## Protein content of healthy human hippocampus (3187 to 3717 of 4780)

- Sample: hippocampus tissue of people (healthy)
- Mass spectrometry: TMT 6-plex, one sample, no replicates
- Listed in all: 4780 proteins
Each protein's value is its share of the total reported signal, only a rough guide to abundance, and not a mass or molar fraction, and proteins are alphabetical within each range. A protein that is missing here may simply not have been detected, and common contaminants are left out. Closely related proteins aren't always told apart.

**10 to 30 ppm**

| gene | description |
| --- | --- |
| AAMP | Angio-associated migratory cell protein |
| AARS2 | Alanine--tRNA ligase, mitochondrial |
| AASS | Alpha-aminoadipic semialdehyde synthase, mitochondrial |
| ABHD6 | Monoacylglycerol lipase ABHD6 |
| ABLIM3 | Actin-binding LIM protein 3 |
| ABRACL | Costars family protein ABRACL |
| ACBD5 | Acyl-CoA-binding domain-containing protein 5 |
| ACBD6 | Acyl-CoA-binding domain-containing protein 6 |
| ADCY2 | Adenylate cyclase type 2 |
| ADCY9 | Adenylate cyclase type 9 |
| ADGRB1 | Adhesion G protein-coupled receptor B1 |
| ADRM1 | Proteasomal ubiquitin receptor ADRM1 |
| AGFG2 | Arf-GAP domain and FG repeat-containing protein 2 |
| AGTPBP1 | Cytosolic carboxypeptidase 1 |
| AIF1 | Allograft inflammatory factor 1 |
| AKR1C2 | Aldo-keto reductase family 1 member C2 |
| AKR7A3 | Aldo-keto reductase family 7 member A3 |
| AKT1S1 | Proline-rich AKT1 substrate 1 |
| AMOT | Angiomotin |
| AMPD3 | AMP deaminase 3 |
| ANKRD13D | Ankyrin repeat domain-containing protein 13D |
| ANKRD28 | Serine/threonine-protein phosphatase 6 regulatory ankyrin repeat subunit A |
| ANKRD34A | Ankyrin repeat domain-containing protein 34A |
| ANO6 | Anoctamin-6 |
| ANP32B | Acidic leucine-rich nuclear phosphoprotein 32 family member B |
| ANP32E | Acidic leucine-rich nuclear phosphoprotein 32 family member E |
| ANXA3 | Annexin A3 |
| AP3B1 | AP-3 complex subunit beta-1 |
| AP3S2 | AP-3 complex subunit sigma-2 |
| APOB | Apolipoprotein B-100 |
| AQP1 | Aquaporin-1 |
| ARFGAP2 | ADP-ribosylation factor GTPase-activating protein 2 |
| ARFGAP3 | ADP-ribosylation factor GTPase-activating protein 3 |
| ARFIP1 | Arfaptin-1 |
| ARHGAP12 | Rho GTPase-activating protein 12 |
| ARHGEF4 | Rho guanine nucleotide exchange factor 4 |
| ARNT2 | Aryl hydrocarbon receptor nuclear translocator 2 |
| ARPC1B | Actin-related protein 2/3 complex subunit 1B |
| ARSA | Arylsulfatase A |
| ARVCF | Splicing regulator ARVCF |
| ASAP2 | Arf-GAP with SH3 domain, ANK repeat and PH domain-containing protein 2 |
| ATG4B | Cysteine protease ATG4B |
| ATG9A | Autophagy-related protein 9A |
| ATRN | Attractin |
| BAG2 | BAG family molecular chaperone regulator 2 |
| BAIAP3 | BAI1-associated protein 3 |
| BAX | Apoptosis regulator BAX |
| BCL2L1 | Bcl-2-like protein 1 |
| BCLAF1 | Bcl-2-associated transcription factor 1 |
| BECN1 | Beclin-1 |
| BID | BH3-interacting domain death agonist |
| BNIP1 | Vesicle transport protein SEC20 |
| BOLA2 | BolA-like protein 2 |
| BOLA3 | BolA-like protein 3 |
| BRCC3 | Lys-63-specific deubiquitinase BRCC36 |
| BUB3 | Mitotic checkpoint protein BUB3 |
| BZW2 | eIF5-mimic protein 1 |
| C17orf100 | Uncharacterized protein C17orf100 |
| C19orf25 | UPF0449 protein C19orf25 |
| C2orf69 | Mitochondrial protein C2orf69 |
| C4BPA | C4b-binding protein alpha chain |
| C7 | Complement component C7 |
| CA14 | Carbonic anhydrase 14 |
| CACNA1B | Voltage-dependent N-type calcium channel subunit alpha-1B |
| CACNA2D2 | Voltage-dependent calcium channel subunit alpha-2/delta-2 |
| CACNA2D3 | Voltage-dependent calcium channel subunit alpha-2/delta-3 |
| CACNB4 | Voltage-dependent L-type calcium channel subunit beta-4 |
| CACNG3 | Voltage-dependent calcium channel gamma-3 subunit |
| CAD | Multifunctional protein CAD |
| CARMIL1 | F-actin-uncapping protein LRRC16A |
| CARS2 | Probable cysteine--tRNA ligase, mitochondrial |
| CAV1 | Caveolin-1 |
| CAVIN2 | Caveolae-associated protein 2 |
| CBR4 | 3-oxoacyl-[acyl-carrier-protein] reductase |
| CC2D1B | Coiled-coil and C2 domain-containing protein 1B |
| CCAR1 | Cell division cycle and apoptosis regulator protein 1 |
| CCDC136 | Coiled-coil domain-containing protein 136 |
| CCDC177 | Coiled-coil domain-containing protein 177 |
| CCDC51 | Mitochondrial potassium channel |
| CCDC90B | Coiled-coil domain-containing protein 90B, mitochondrial |
| CCP110 | Centriolar coiled-coil protein of 110 kDa |
| CCZ1B | Vacuolar fusion protein CCZ1 homolog B |
| CD14 | Monocyte differentiation antigen CD14 |
| CD99 | CD99 antigen |
| CDC37L1 | Hsp90 co-chaperone Cdc37-like 1 |
| CDC42BPA | Serine/threonine-protein kinase MRCK alpha |
| CDKL5 | Cyclin-dependent kinase-like 5 |
| CDS2 | Phosphatidate cytidylyltransferase 2 |
| CDV3 | Protein CDV3 homolog |
| CEP290 | Centrosomal protein of 290 kDa |
| CHD4 | Chromodomain-helicase-DNA-binding protein 4 |
| CHGA | Chromogranin-A |
| CHMP2A | Charged multivesicular body protein 2a |
| CHMP3 | Charged multivesicular body protein 3 |
| CLCC1 | Chloride channel CLIC-like protein 1 |
| CLEC3B | Tetranectin |
| CLIP3 | CAP-Gly domain-containing linker protein 3 |
| CLPX | ATP-dependent clpX-like chaperone, mitochondrial |
| CLYBL | Citramalyl-CoA lyase, mitochondrial |
| CNOT1 | CCR4-NOT transcription complex subunit 1 |
| CNOT4 | CCR4-NOT transcription complex subunit 4 |
| CNTN3 | Contactin-3 |
| COA7 | Cytochrome c oxidase assembly factor 7 |
| COG4 | Conserved oligomeric Golgi complex subunit 4 |
| COMMD10 | COMM domain-containing protein 10 |
| COMMD5 | COMM domain-containing protein 5 |
| COPS7B | COP9 signalosome complex subunit 7b |
| COQ10B | Coenzyme Q-binding protein COQ10 homolog B, mitochondrial |
| COQ5 | 2-methoxy-6-polyprenyl-1,4-benzoquinol methylase, mitochondrial |
| CPQ | Carboxypeptidase Q |
| CPSF7 | Cleavage and polyadenylation specificity factor subunit 7 |
| CRBN | Protein cereblon |
| CRHBP | Corticotropin-releasing factor-binding protein |
| CSMD2 | CUB and sushi domain-containing protein 2 |
| CSNK1D | Casein kinase I isoform delta |
| CSPG5 | Chondroitin sulfate proteoglycan 5 |
| CSTF1 | Cleavage stimulation factor subunit 1 |
| CTH | Cystathionine gamma-lyase |
| CTPS2 | CTP synthase 2 |
| CTSA | Lysosomal protective protein |
| CYTH1 | Cytohesin-1 |
| DCAKD | Dephospho-CoA kinase domain-containing protein |
| DCTN6 | Dynactin subunit 6 |
| DDR1 | Epithelial discoidin domain-containing receptor 1 |
| DDX42 | ATP-dependent RNA helicase DDX42 |
| DENND10 | DENN domain-containing protein 10 |
| DENND4C | DENN domain-containing protein 4C |
| DERA | Deoxyribose-phosphate aldolase |
| DGKE | Diacylglycerol kinase epsilon |
| DGKH | Diacylglycerol kinase eta |
| DHRS4 | Dehydrogenase/reductase SDR family member 4 |
| DHTKD1 | 2-oxoadipate dehydrogenase complex component E1 |
| DHX36 | ATP-dependent DNA/RNA helicase DHX36 |
| DIP2A | Disco-interacting protein 2 homolog A |
| DLGAP2 | Disks large-associated protein 2 |
| DNAJC10 | DnaJ homolog subfamily C member 10 |
| DNAJC12 | DnaJ homolog subfamily C member 12 |
| DNAJC3 | DnaJ homolog subfamily C member 3 |
| DOC2A | Double C2-like domain-containing protein alpha |
| DOCK1 | Dedicator of cytokinesis protein 1 |
| DPY30 | Protein dpy-30 homolog |
| DYNLT1 | Dynein light chain Tctex-type 1 |
| EFR3A | Protein EFR3 homolog A |
| EIF1 | Eukaryotic translation initiation factor 1 |
| EIF3M | Eukaryotic translation initiation factor 3 subunit M |
| ELAVL2 | ELAV-like protein 2 |
| ELFN2 | Protein phosphatase 1 regulatory subunit 29 |
| ELMOD1 | ELMO domain-containing protein 1 |
| ELP2 | Elongator complex protein 2 |
| EMC1 | ER membrane protein complex subunit 1 |
| EMC2 | ER membrane protein complex subunit 2 |
| EMC7 | Endoplasmic reticulum membrane protein complex subunit 7 |
| ENPP4 | Bis(5'-adenosyl)-triphosphatase ENPP4 |
| ENTPD2 | Ectonucleoside triphosphate diphosphohydrolase 2 |
| ENTPD3 | Ectonucleoside triphosphate diphosphohydrolase 3 |
| EPM2AIP1 | EPM2A-interacting protein 1 |
| ERBIN | Erbin |
| ERMP1 | Endoplasmic reticulum metallopeptidase 1 |
| ERO1A | ERO1-like protein alpha |
| ETNPPL | Ethanolamine-phosphate phospho-lyase |
| F13A1 | Coagulation factor XIII A chain |
| FABP6 | Gastrotropin |
| FAM210A | Protein FAM210A |
| FBL | rRNA 2'-O-methyltransferase fibrillarin |
| FBXL18 | F-box/LRR-repeat protein 18 |
| FBXL20 | F-box/LRR-repeat protein 20 |
| FBXL8 | F-box/LRR-repeat protein 8 |
| FCGBP | IgGFc-binding protein |
| FOLR2 | Folate receptor beta |
| FRMD4A | FERM domain-containing protein 4A |
| GAB1 | GRB2-associated-binding protein 1 |
| GABRB1 | Gamma-aminobutyric acid receptor subunit beta-1 |
| GADD45GIP1 | Large ribosomal subunit protein mL64 |
| GALE | UDP-glucose 4-epimerase |
| GALM | Galactose mutarotase |
| GBF1 | Golgi-specific brefeldin A-resistance guanine nucleotide exchange factor 1 |
| GBP1 | Guanylate-binding protein 1 |
| GCC2 | GRIP and coiled-coil domain-containing protein 2 |
| GCLM | Glutamate--cysteine ligase regulatory subunit |
| GFUS | GDP-L-fucose synthase |
| GGT7 | Glutathione hydrolase 7 |
| GIGYF2 | GRB10-interacting GYF protein 2 |
| GK | Glycerol kinase |
| GMPPA | Mannose-1-phosphate guanylyltransferase regulatory subunit alpha |
| GNA12 | Guanine nucleotide-binding protein subunit alpha-12 |
| GNS | N-acetylglucosamine-6-sulfatase |
| GOPC | Golgi-associated PDZ and coiled-coil motif-containing protein |
| GPRASP2 | G-protein coupled receptor-associated sorting protein 2 |
| GPSM1 | G-protein-signaling modulator 1 |
| GRM1 | Metabotropic glutamate receptor 1 |
| GSDME | Gasdermin-E |
| GTF2F2 | General transcription factor IIF subunit 2 |
| HCLS1 | Hematopoietic lineage cell-specific protein |
| HDGFL2 | Hepatoma-derived growth factor-related protein 2 |
| HECTD1 | E3 ubiquitin-protein ligase HECTD1 |
| HID1 | Protein HID1 |
| HLA-B | HLA class I histocompatibility antigen, B alpha chain |
| HMGB2 | High mobility group protein B2 |
| HOOK1 | Protein Hook homolog 1 |
| HSPB6 | Heat shock protein beta-6 |
| HTRA2 | Serine protease HTRA2, mitochondrial |
| HYCC1 | Hyccin |
| HYPK | Huntingtin-interacting protein K |
| IBA57 | Iron-sulfur cluster assembly factor IBA57, mitochondrial |
| ICA1L | Islet cell autoantigen 1-like protein |
| ICAM1 | Intercellular adhesion molecule 1 |
| IDI1 | Isopentenyl-diphosphate Delta-isomerase 1 |
| IFIT3 | Interferon-induced protein with tetratricopeptide repeats 3 |
| IGFBP5 | Insulin-like growth factor-binding protein 5 |
| IGHG4 | Immunoglobulin heavy constant gamma 4 |
| IGLV1-51 | Immunoglobulin lambda variable 1-51 |
| IGSF1 | Immunoglobulin superfamily member 1 |
| ILKAP | Integrin-linked kinase-associated serine/threonine phosphatase 2C |
| INPPL1 | Phosphatidylinositol 3,4,5-trisphosphate 5-phosphatase 2 |
| IQSEC3 | IQ motif and SEC7 domain-containing protein 3 |
| IRS2 | Insulin receptor substrate 2 |
| ITFG1 | T-cell immunomodulatory protein |
| ITGA6 | Integrin alpha-6 |
| ITGAM | Integrin alpha-M |
| ITIH1 | Inter-alpha-trypsin inhibitor heavy chain H1 |
| ITIH4 | Inter-alpha-trypsin inhibitor heavy chain H4 |
| ITPKB | Inositol-trisphosphate 3-kinase B |
| JAKMIP1 | Janus kinase and microtubule-interacting protein 1 |
| JCHAIN | Immunoglobulin J chain |
| JPT2 | Jupiter microtubule associated homolog 2 |
| KCMF1 | E3 ubiquitin-protein ligase KCMF1 |
| KCNAB1 | Voltage-gated potassium channel subunit beta-1 |
| KCNMA1 | Calcium-activated potassium channel subunit alpha-1 |
| KIF21B | Kinesin-like protein KIF21B |
| KIF5A | Kinesin heavy chain isoform 5A |
| KLC4 | Kinesin light chain 4 |
| KLK6 | Kallikrein-6 |
| KNDC1 | Kinase non-catalytic C-lobe domain-containing protein 1 |
| KNG1 | Kininogen-1 |
| KSR1 | Kinase suppressor of Ras 1 |
| LETMD1 | LETM1 domain-containing protein 1 |
| LGI4 | Leucine-rich repeat LGI family member 4 |
| LIN7B | Protein lin-7 homolog B |
| LIPA | Lysosomal acid lipase/cholesteryl ester hydrolase |
| LSM14B | Protein LSM14 homolog B |
| LSM2 | U6 snRNA-associated Sm-like protein LSm2 |
| LSM6 | U6 snRNA-associated Sm-like protein LSm6 |
| LSM7 | U6 snRNA-associated Sm-like protein LSm7 |
| LTF | Lactotransferrin |
| LUM | Lumican |
| LZTS3 | Leucine zipper putative tumor suppressor 3 |
| MACROD2 | ADP-ribose glycohydrolase MACROD2 |
| MAEA | E3 ubiquitin-protein transferase MAEA |
| MAPK11 | Mitogen-activated protein kinase 11 |
| MAPK8 | Mitogen-activated protein kinase 8 |
| MBLAC1 | Metallo-beta-lactamase domain-containing protein 1 |
| MCTP1 | Multiple C2 and transmembrane domain-containing protein 1 |
| MCUR1 | Mitochondrial calcium uniporter regulator 1 |
| MEAK7 | MTOR-associated protein MEAK7 |
| MEGF8 | Multiple epidermal growth factor-like domains protein 8 |
| MGMT | Methylated-DNA--protein-cysteine methyltransferase |
| MGST1 | Microsomal glutathione S-transferase 1 |
| MIA3 | Transport and Golgi organization protein 1 homolog |
| MLYCD | Malonyl-CoA decarboxylase, mitochondrial |
| MMS19 | MMS19 nucleotide excision repair protein homolog |
| MOB4 | MOB-like protein phocein |
| MOGS | Mannosyl-oligosaccharide glucosidase |
| MORN4 | MORN repeat-containing protein 4 |
| MRE11 | Double-strand break repair protein MRE11 |
| MRPL14 | Large ribosomal subunit protein uL14m |
| MRPL38 | Large ribosomal subunit protein mL38 |
| MRPL39 | Large ribosomal subunit protein mL39 |
| MRPL44 | Large ribosomal subunit protein mL44 |
| MRPL46 | Large ribosomal subunit protein mL46 |
| MRPL48 | Large ribosomal subunit protein mL48 |
| MRPS11 | Small ribosomal subunit protein uS11m |
| MRPS23 | Small ribosomal subunit protein mS23 |
| MRPS35 | Small ribosomal subunit protein mS35 |
| MRPS9 | Small ribosomal subunit protein uS9m |
| MSRB2 | Methionine-R-sulfoxide reductase B2, mitochondrial |
| MT-ND1 | NADH-ubiquinone oxidoreductase chain 1 |
| MTMR6 | Phosphatidylinositol-3,5-bisphosphate 3-phosphatase MTMR6 |
| MTMR7 | Phosphatidylinositol-3-phosphate phosphatase MTMR7 |
| MYCBP2 | E3 ubiquitin-protein ligase MYCBP2 |
| MYO1C | Unconventional myosin-Ic |
| MYO1E | Unconventional myosin-Ie |
| MYRIP | Rab effector MyRIP |
| NASP | Nuclear autoantigenic sperm protein |
| NAT8L | N-acetylaspartate synthetase |
| NCLN | BOS complex subunit NCLN |
| NCSTN | Nicastrin |
| NDE1 | Nuclear distribution protein nudE homolog 1 |
| NDUFAF7 | Protein arginine methyltransferase NDUFAF7, mitochondrial |
| NEK7 | Serine/threonine-protein kinase Nek7 |
| NEMF | Ribosome quality control complex subunit NEMF |
| NGLY1 | Peptide-N(4)-(N-acetyl-beta-glucosaminyl)asparagine amidase |
| NICOL1 | NELL2-interacting cell ontogeny regulator 1 |
| NLGN3 | Neuroligin-3 |
| NLRX1 | NLR family member X1 |
| NMNAT3 | Nicotinamide/nicotinic acid mononucleotide adenylyltransferase 3 |
| NOL3 | Nucleolar protein 3 |
| NOVA1 | RNA-binding protein Nova-1 |
| NPC1 | NPC intracellular cholesterol transporter 1 |
| NRIP2 | Nuclear receptor-interacting protein 2 |
| NRXN2 | Neurexin-2 |
| NSDHL | Sterol-4-alpha-carboxylate 3-dehydrogenase, decarboxylating |
| NSMF | NMDA receptor synaptonuclear signaling and neuronal migration factor |
| NSUN2 | RNA cytosine C(5)-methyltransferase NSUN2 |
| NTRK3 | NT-3 growth factor receptor |
| NUBP2 | Cytosolic Fe-S cluster assembly factor NUBP2 |
| NUDT14 | Uridine diphosphate glucose pyrophosphatase NUDT14 |
| OCIAD2 | OCIA domain-containing protein 2 |
| OGFRL1 | Opioid growth factor receptor-like protein 1 |
| OSBP2 | Oxysterol-binding protein 2 |
| OSGEP | tRNA N6-adenosine threonylcarbamoyltransferase |
| OTUD7B | OTU domain-containing protein 7B |
| OXA1L | Mitochondrial inner membrane protein OXA1L |
| PALS1 | Protein PALS1 |
| PAPSS1 | Bifunctional 3'-phosphoadenosine 5'-phosphosulfate synthase 1 |
| PARS2 | Probable proline--tRNA ligase, mitochondrial |
| PAXX | Protein PAXX |
| PBLD | Phenazine biosynthesis-like domain-containing protein |
| PCDHGC5 | Protocadherin gamma-C5 |
| PDF | Peptide deformylase, mitochondrial |
| PDK1 | [Pyruvate dehydrogenase (acetyl-transferring)] kinase isozyme 1, mitochondrial |
| PDPR | Pyruvate dehydrogenase phosphatase regulatory subunit, mitochondrial |
| PDYN | Proenkephalin-B |
| PDZD11 | PDZ domain-containing protein 11 |
| PELO | Protein pelota homolog |
| PEX5 | Peroxisomal targeting signal 1 receptor |
| PHPT1 | 14 kDa phosphohistidine phosphatase |
| PI16 | Peptidase inhibitor 16 |
| PI4K2A | Phosphatidylinositol 4-kinase type 2-alpha |
| PIK3CA | Phosphatidylinositol 4,5-bisphosphate 3-kinase catalytic subunit alpha isoform |
| PIN4 | Peptidyl-prolyl cis-trans isomerase NIMA-interacting 4 |
| PISD | Phosphatidylserine decarboxylase proenzyme, mitochondrial |
| PLEKHA7 | Pleckstrin homology domain-containing family A member 7 |
| PLG | Plasminogen |
| PLLP | Plasmolipin |
| PLSCR4 | Phospholipid scramblase 4 |
| PLXNA2 | Plexin-A2 |
| PODXL2 | Podocalyxin-like protein 2 |
| POLDIP3 | Polymerase delta-interacting protein 3 |
| PPCS | Phosphopantothenate--cysteine ligase |
| PPM1J | Protein phosphatase 1J |
| PPP1R3F | Protein phosphatase 1 regulatory subunit 3F |
| PPP2R2D | Serine/threonine-protein phosphatase 2A 55 kDa regulatory subunit B delta isoform |
| PPP2R5A | Serine/threonine-protein phosphatase 2A 56 kDa regulatory subunit alpha isoform |
| PPP2R5B | Serine/threonine-protein phosphatase 2A 56 kDa regulatory subunit beta isoform |
| PPP3CC | Serine/threonine-protein phosphatase 2B catalytic subunit gamma isoform |
| PPP6C | Serine/threonine-protein phosphatase 6 catalytic subunit |
| PPP6R3 | Serine/threonine-protein phosphatase 6 regulatory subunit 3 |
| PPTC7 | Protein phosphatase PTC7 homolog |
| PRICKLE2 | Prickle-like protein 2 |
| PRKAB2 | 5'-AMP-activated protein kinase subunit beta-2 |
| PRKN | E3 ubiquitin-protein ligase parkin |
| PRRC2A | Protein PRRC2A |
| PRUNE1 | Exopolyphosphatase PRUNE1 |
| PSMB9 | Proteasome subunit beta type-9 |
| PSME3 | Proteasome activator complex subunit 3 |
| PSPH | Phosphoserine phosphatase |
| PTER | N-acetyltaurine hydrolase |
| PTGFRN | Prostaglandin F2 receptor negative regulator |
| PTPDC1 | Protein tyrosine phosphatase domain-containing protein 1 |
| PTPN1 | Tyrosine-protein phosphatase non-receptor type 1 |
| PTPN5 | Tyrosine-protein phosphatase non-receptor type 5 |
| PTPRG | Receptor-type tyrosine-protein phosphatase gamma |
| PTPRN | Receptor-type tyrosine-protein phosphatase-like N |
| PVALB | Parvalbumin alpha |
| PXN | Paxillin |
| PYCARD | Apoptosis-associated speck-like protein containing a CARD |
| RAB11FIP2 | Rab11 family-interacting protein 2 |
| RAB15 | Ras-related protein Rab-15 |
| RAB33B | Ras-related protein Rab-33B |
| RABEP2 | Rab GTPase-binding effector protein 2 |
| RAC3 | Ras-related C3 botulinum toxin substrate 3 |
| RALYL | RNA-binding Raly-like protein |
| RANBP3 | Ran-binding protein 3 |
| RAP2C | Ras-related protein Rap-2c |
| RAPGEF1 | Rap guanine nucleotide exchange factor 1 |
| RASA2 | Ras GTPase-activating protein 2 |
| RASGRP2 | RAS guanyl-releasing protein 2 |
| RB1CC1 | RB1-inducible coiled-coil protein 1 |
| RBFOX1 | RNA binding protein fox-1 homolog 1 |
| RBKS | Ribokinase |
| RBM25 | RNA-binding protein 25 |
| RBM26 | RNA-binding protein 26 |
| RBM39 | RNA-binding protein 39 |
| RBM4 | RNA-binding protein 4 |
| RBMXL1 | RNA binding motif protein, X-linked-like-1 |
| RBP4 | Retinol-binding protein 4 |
| REEP1 | Receptor expression-enhancing protein 1 |
| REXO2 | Oligoribonuclease, mitochondrial |
| RGS17 | Regulator of G-protein signaling 17 |
| RIMS3 | Regulating synaptic membrane exocytosis protein 3 |
| RLBP1 | Retinaldehyde-binding protein 1 |
| RMND5A | E3 ubiquitin-protein transferase RMND5A |
| RNASET2 | Ribonuclease T2 |
| RNF114 | E3 ubiquitin-protein ligase RNF114 |
| RNF123 | E3 ubiquitin-protein ligase RNF123 |
| RNF25 | E3 ubiquitin-protein ligase RNF25 |
| RPAP3 | RNA polymerase II-associated protein 3 |
| RPL32 | Large ribosomal subunit protein eL32 |
| RPL36A | Large ribosomal subunit protein eL42 |
| RRAGC | Ras-related GTP-binding protein C |
| RRAS | Ras-related protein R-Ras |
| RRM2B | Ribonucleoside-diphosphate reductase subunit M2 B |
| RUFY1 | RUN and FYVE domain-containing protein 1 |
| RUFY2 | RUN and FYVE domain-containing protein 2 |
| RUNDC3A | RUN domain-containing protein 3A |
| SARM1 | NAD(+) hydrolase SARM1 |
| SAT2 | Thialysine N-epsilon-acetyltransferase |
| SCD5 | Stearoyl-CoA desaturase 5 |
| SCIN | Scinderin |
| SCOC | Short coiled-coil protein |
| SCRG1 | Scrapie-responsive protein 1 |
| SEC24B | Protein transport protein Sec24B |
| SEMA4D | Semaphorin-4D |
| SEMA7A | Semaphorin-7A |
| SEPHS1 | Selenide, water dikinase 1 |
| SERPINI1 | Neuroserpin |
| SF3B6 | Splicing factor 3B subunit 6 |
| SH3RF1 | E3 ubiquitin-protein ligase SH3RF1 |
| SHMT1 | Serine hydroxymethyltransferase, cytosolic |
| SHOC2 | Leucine-rich repeat protein SHOC-2 |
| SLC25A13 | Electrogenic aspartate/glutamate antiporter SLC25A13, mitochondrial |
| SLC25A27 | Mitochondrial uncoupling protein 4 |
| SLC25A42 | Mitochondrial coenzyme A transporter SLC25A42 |
| SLC6A1 | Sodium- and chloride-dependent GABA transporter 1 |
| SLC6A7 | Sodium-dependent proline transporter |
| SLC7A5 | Large neutral amino acids transporter small subunit 1 |
| SLITRK1 | SLIT and NTRK-like protein 1 |
| SLTM | SAFB-like transcription modulator |
| SMARCA5 | SWI/SNF-related matrix-associated actin-dependent regulator of chromatin subfamily A member 5 |
| SMC1A | Structural maintenance of chromosomes protein 1A |
| SMYD3 | Histone-lysine N-methyltransferase SMYD3 |
| SNRNP40 | U5 small nuclear ribonucleoprotein 40 kDa protein |
| SNRPA | U1 small nuclear ribonucleoprotein A |
| SNX15 | Sorting nexin-15 |
| SOD3 | Extracellular superoxide dismutase [Cu-Zn] |
| SPARC | SPARC |
| SPECC1L | Cytospin-A |
| SPOCK1 | Testican-1 |
| SPTLC1 | Serine palmitoyltransferase 1 |
| SQSTM1 | Sequestosome-1 |
| SRSF11 | Serine/arginine-rich splicing factor 11 |
| SRSF2 | Serine/arginine-rich splicing factor 2 |
| SRXN1 | Sulfiredoxin-1 |
| SSR4 | Translocon-associated protein subunit delta |
| STAMBPL1 | AMSH-like protease |
| STARD7 | StAR-related lipid transfer protein 7, mitochondrial |
| STAT5B | Signal transducer and activator of transcription 5B |
| STAU2 | Double-stranded RNA-binding protein Staufen homolog 2 |
| STMN4 | Stathmin-4 |
| STX16 | Syntaxin-16 |
| STX4 | Syntaxin-4 |
| SYT11 | Synaptotagmin-11 |
| SYT17 | Synaptotagmin-17 |
| SYTL5 | Synaptotagmin-like protein 5 |
| TAMM41 | Phosphatidate cytidylyltransferase, mitochondrial |
| TAOK3 | Serine/threonine-protein kinase TAO3 |
| TATDN3 | Deoxyribonuclease TATDN3 |
| TBC1D1 | TBC1 domain family member 1 |
| TBC1D4 | TBC1 domain family member 4 |
| TCF25 | Ribosome quality control complex subunit TCF25 |
| TDRD3 | Tudor domain-containing protein 3 |
| TENM3 | Teneurin-3 |
| TFCP2 | Alpha-globin transcription factor CP2 |
| THEM6 | Protein THEM6 |
| TIAM1 | Rho guanine nucleotide exchange factor TIAM1 |
| TIAM2 | Rho guanine nucleotide exchange factor TIAM2 |
| TIGAR | Fructose-2,6-bisphosphatase TIGAR |
| TIMM10B | Mitochondrial import inner membrane translocase subunit Tim10 B |
| TMEM11 | Transmembrane protein 11, mitochondrial |
| TMEM132A | Transmembrane protein 132A |
| TMEM230 | Transmembrane protein 230 |
| TMX1 | Thioredoxin-related transmembrane protein 1 |
| TMX2 | Thioredoxin-related transmembrane protein 2 |
| TNIK | TRAF2 and NCK-interacting protein kinase |
| TNPO2 | Transportin-2 |
| TOP2B | DNA topoisomerase 2-beta |
| TP53I3 | Quinone oxidoreductase PIG3 |
| TRA2B | Transformer-2 protein homolog beta |
| TRAF3 | TNF receptor-associated factor 3 |
| TRAPPC11 | Trafficking protein particle complex subunit 11 |
| TRAPPC13 | Trafficking protein particle complex subunit 13 |
| TRAPPC14 | Trafficking protein particle complex subunit 14 |
| TRAPPC4 | Trafficking protein particle complex subunit 4 |
| TSC22D2 | TSC22 domain family protein 2 |
| TSPAN7 | Tetraspanin-7 |
| TTBK1 | Tau-tubulin kinase 1 |
| TTPAL | Alpha-tocopherol transfer protein-like |
| TUBB1 | Tubulin beta-1 chain |
| TUBG1 | Tubulin gamma-1 chain |
| TXLNA | Alpha-taxilin |
| TXNDC9 | Thioredoxin domain-containing protein 9 |
| U2AF1 | Splicing factor U2AF 35 kDa subunit |
| UBAC1 | Ubiquitin-associated domain-containing protein 1 |
| UBAP1 | Ubiquitin-associated protein 1 |
| UBE2D1 | Ubiquitin-conjugating enzyme E2 D1 |
| UBE2F | NEDD8-conjugating enzyme UBE2F |
| UBE2G1 | Ubiquitin-conjugating enzyme E2 G1 |
| UBE2G2 | Ubiquitin-conjugating enzyme E2 G2 |
| UBE2H | Ubiquitin-conjugating enzyme E2 H |
| UBR3 | E3 ubiquitin-protein ligase UBR3 |
| ULK3 | Serine/threonine-protein kinase ULK3 |
| UNK | RING finger protein unkempt homolog |
| UQCC1 | Ubiquinol-cytochrome c reductase complex assembly factor 1 |
| UROD | Uroporphyrinogen decarboxylase |
| USP46 | Ubiquitin carboxyl-terminal hydrolase 46 |
| USP8 | Ubiquitin carboxyl-terminal hydrolase 8 |
| VPS26C | Vacuolar protein sorting-associated protein 26C |
| VPS36 | Vacuolar protein-sorting-associated protein 36 |
| VPS37B | Vacuolar protein sorting-associated protein 37B |
| VPS41 | Vacuolar protein sorting-associated protein 41 homolog |
| VPS8 | Vacuolar protein sorting-associated protein 8 homolog |
| VTN | Vitronectin |
| WASF2 | Actin-binding protein WASF2 |
| WDR41 | WD repeat-containing protein 41 |
| WDR45 | WD repeat domain phosphoinositide-interacting protein 4 |
| WDR54 | WD repeat-containing protein 54 |
| WDR77 | Methylosome protein WDR77 |
| WDR82 | WD repeat-containing protein 82 |
| WNK3 | Serine/threonine-protein kinase WNK3 |
| WWOX | WW domain-containing oxidoreductase |
| YARS2 | Tyrosine--tRNA ligase, mitochondrial |
| YLPM1 | YLP motif-containing protein 1 |
| YOD1 | Ubiquitin thioesterase OTU1 |
| YPEL5 | Protein yippee-like 5 |
| ZC3H14 | Zinc finger CCCH domain-containing protein 14 |
| ZFR | Zinc finger RNA-binding protein |
| ZFYVE16 | Zinc finger FYVE domain-containing protein 16 |
| ZNF365 | Protein ZNF365 |
| ZNF428 | Zinc finger protein 428 |
| ZW10 | Centromere/kinetochore protein zw10 homolog |
| ZZEF1 | Zinc finger ZZ-type and EF-hand domain-containing protein 1 |